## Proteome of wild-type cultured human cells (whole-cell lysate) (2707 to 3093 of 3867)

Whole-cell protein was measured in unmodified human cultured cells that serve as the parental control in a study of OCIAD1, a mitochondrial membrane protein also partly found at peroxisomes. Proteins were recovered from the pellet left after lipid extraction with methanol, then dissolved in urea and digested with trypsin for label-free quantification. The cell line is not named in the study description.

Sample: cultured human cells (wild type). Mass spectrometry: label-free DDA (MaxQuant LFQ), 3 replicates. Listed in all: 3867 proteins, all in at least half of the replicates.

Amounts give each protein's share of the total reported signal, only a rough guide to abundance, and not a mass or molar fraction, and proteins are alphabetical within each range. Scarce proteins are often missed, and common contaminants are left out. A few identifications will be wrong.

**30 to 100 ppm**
- ACO1
- ADD3
- AGPAT5
- ARF4
- ARMCX3
- ARMT1
- ASAH1
- ATP2B4
- BRD4
- CAAP1
- CBFB
- CBR3
- CBS
- CDIPT
- CDK4
- CEMIP2
- CGN
- CIAO1
- CMSS1
- CNOT2
- COMTD1
- CSRP2
- CST3
- DCAF8
- DCP1A
- DDX49
- DIS3
- ECD
- ERAP1
- ERBIN
- EXOSC2
- FANCI
- FLII
- FNDC3A
- FOXRED1
- GUSB
- HIGD1A
- HSPA2
- HSPA4L
- HTATSF1
- ITM2C
- ITPR2
- ITPR3
- KCTD12
- KLC1
- KLC2
- LANCL1
- LEO1
- LMAN2L
- LPGAT1
- LRWD1
- LSM14A
- LTV1
- LYAR
- LYPLA2
- LYRM2
- MAP2K1
- MAX
- MECP2
- MTAP
- MTHFS
- NAA25
- NEDD8
- OXNAD1
- PAIP1
- PDLIM5
- PGLS
- PIH1D1
- PLAA
- POMK
- PPP1R10
- PPP6R1
- QPCTL
- RRP36
- RTCA
- SAMHD1
- SDR39U1
- SEC24A
- SEC62
- SLC17A5
- SLC25A20
- SRSF12
- STXBP3
- SURF1
- SVIL
- TCF25
- TEFM
- TEX264
- TEX44
- TOMM34
- TRMT1L
- UCHL5
- VIRMA
- VMA12
- VPS13A
- VPS28
- WASF2
- ZNF346
- ZNF711

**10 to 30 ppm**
- AAMP
- ABR
- ACAD8
- ACP2
- ACTR10
- ADAM9
- ADGRE5
- ADH5
- ADNP
- AIF1L
- AKAP8
- AKT1S1
- ALG13
- ALG9
- ALKBH5
- ANGEL2
- ANKRD28
- APOBEC3C
- ARHGAP1
- ARL15
- ARL2
- ARMC10
- ARMC6
- AS3MT
- ATG3
- ATP2C1
- ATRX
- ATXN2
- B3GLCT
- BAG3
- BCL11A
- BRD1
- BRD2
- BRK1
- BROX
- BTAF1
- C19orf25
- C8orf82
- CA2
- CA5B
- CAST
- CC2D1A
- CCDC137
- CCDC8
- CCNK
- CDC73
- CDK11B/CDK11A
- CDK5
- CENPB
- CEP43
- CFAP20
- CHMP3
- CHRAC1
- CKAP2
- CLASP1
- CLCN7
- CLU
- COL18A1
- COL4A2
- COL6A1
- CPE
- CRKL
- CRNKL1
- CROT
- CSNK1A1
- CUL1
- CUL2
- CUX1
- DDI2
- DERL1
- DFFA
- DHX37
- DHX57
- DLG1
- DNAAF10
- DNAJB12
- DNAJC13
- DNPEP
- DOLPP1
- DPF2
- DRG2
- DTNA
- ECE1
- EFNB1
- EHD4
- EHMT2
- EIF2B2
- EIF4G3
- ENO2
- ENOPH1
- EPS15L1
- ERO1B
- EXOC4
- EXOSC3
- FADS2
- FAM20B
- FERMT2
- FKBP5
- FPGS
- FUCA1
- FYN
- GATAD2B
- GHDC
- GPD1L
- GPHN
- GPX4
- GRAMD1A
- GRB2
- GSTM3
- GSTZ1
- GTF3C2
- HEBP1
- HELLS
- HIP1
- INSR
- INTS3
- IPO8
- ISCA2
- ITGA1
- JAGN1
- JAK1
- KIF14
- KIF22
- KLC4
- KNOP1
- LAMB1
- LAPTM4A
- LARP4
- LNPEP
- LONP2
- LPCAT2
- LRCH2
- LRRC40
- LRRC8A
- LSG1
- LYPLA1
- MAP1LC3B/MAP1LC3B2
- MAP1S
- ME1
- MGAT2
- MIA2
- MLYCD
- MMS19
- MOB1A/MOB1B
- MOSPD2
- MPG
- MPHOSPH6
- MPHOSPH8
- MPP7
- MTERF4
- MTX3
- NCAPG
- NDC80
- NDRG1
- NDUFAF7
- NEU1
- NFIC
- NIPBL
- NR2F2/NR2F1
- NRDC
- NSMCE4A
- NT5DC3
- NUP42
- ODR4
- OSBPL11
- OSTC
- OXSM
- P3H3
- PAPSS1
- PAXBP1
- PBDC1
- PBRM1
- PCBD1
- PCID2
- PDXK
- PEX6
- PGP
- PI4KA
- PIGG
- PIP4P1
- PM20D2
- PNPO
- POLA2
- POLR1A
- POLR1B
- PPIE
- PPIL4
- PPP1R8
- PPP1R9A
- PPP1R9B
- PRORP
- PSEN2
- PSME2
- PSMF1
- PTPA
- PTPN9
- PTPRG
- PURB
- QSOX2
- QTRT1
- RAB23
- RAB24
- RAB32
- RAB3GAP1
- RABAC1
- RAC3
- RAMAC
- RBFOX2
- RBM12B
- RBM19
- RBMXL1
- RELCH
- REXO2
- RFTN1
- RINT1
- RPP30
- RPUSD3
- RRAGC/RRAGD
- RRAS2
- RSU1
- SAMD4B
- SDAD1
- SDHC
- SEC16A
- SFXN2
- SH3GLB2
- SIRT5
- SKIC2
- SLC1A4
- SLC27A2
- SLC35E1
- SLC5A6
- SLC7A1
- SMAD3/SMAD9
- SNAPIN
- SNX1
- SNX12
- SNX27
- SPC24
- SQOR
- SRSF8
- STAMBP
- STAT3
- STRN3
- STRN4
- STX17
- STX18
- STX5
- STX8
- STXBP1
- SV2A
- SYPL1
- TAPBP
- TBL1XR1
- TFB1M
- THEM6
- THUMPD1
- TIMM10B
- TJP2
- TMED1
- TMEM115
- TMEM259
- TMEM70
- TMOD1
- TMX4
- TOR1B
- TOX4/TOX/TOX3
- TRAPPC3
- TRMT6
- TUBB3
- UAP1
- UBE2S
- UBE2Z
- UBQLN2
- UCK2
- UQCC4
- VPS25
- VRK2
- VTI1B
- WDR33
- WDR5
- WDR55
- WRAP53
- XRCC4
- YTHDC2
- ZC3H13
- ZCCHC8
- ZRANB2